UGDH UDP-glucose 6-dehydrogenase in Bos taurus [P12378]

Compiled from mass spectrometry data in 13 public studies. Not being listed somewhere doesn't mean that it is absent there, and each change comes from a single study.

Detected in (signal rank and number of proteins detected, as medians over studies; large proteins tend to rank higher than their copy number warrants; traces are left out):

liver | no. 33 of 720 (1 study)
rumen epithelium | no. 170 of 3000 (1 study)
MDBK cells | no. 240 of 3100 (1 study)
rumen wall | no. 120 of 560 (1 study)
MDBK cells (Bos taurus with Caprine alphaherpesvirus 1) | no. 320 of 3100 (1 study)
myoblasts | no. 480 of 4800 (1 study)
kidney | no. 730 of 5200 (1 study)
granulosa cells | no. 840 of 4100 (1 study)
submandibular gland | no. 1100 of 3100 (1 study)
soft palate epithelial cells (Bos taurus with Foot-and-mouth disease virus) | no. 1700 of 2400 (1 study)
testis | no. 2400 of 4400 (1 study)
arcuate nucleus | no. 2900 of 4300 (1 study)

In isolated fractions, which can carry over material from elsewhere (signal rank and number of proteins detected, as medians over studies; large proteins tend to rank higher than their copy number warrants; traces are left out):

liver, membranes | no. 120 of 1000 (1 study)
fetal bovine serum, small extracellular vesicles | no. 110 of 800 (1 study)
ovarian cortex, decellularized extracellular matrix | no. 540 of 1900 (1 study)
ovarian medulla, decellularized extracellular matrix | no. 590 of 2200 (1 study)
oviduct, decellularized extracellular matrix | no. 720 of 2500 (1 study)

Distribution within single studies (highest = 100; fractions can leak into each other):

ovarian cortex decellularized extracellular matrix 100, ovarian medulla decellularized extracellular matrix 97, oviduct decellularized extracellular matrix 79, endometrium decellularized extracellular matrix 39

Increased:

small extracellular vesicles isolated by ultracentrifugation from foetal bovine serum; heat inactivation after EV depletion vs heat inactivation before EV depletion: 1.6-fold (n=3)

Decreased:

primary bovine myoblast lines derived from skeletal muscle and expanded in culture; conventional differentiation medium vs undifferentiated myoblasts in myoblast medium: 1.6-fold (n=2)

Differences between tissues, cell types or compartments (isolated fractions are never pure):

Bos taurus decellularized extracellular matrix; endometrium vs oviduct: 1.6-fold lower (n=10)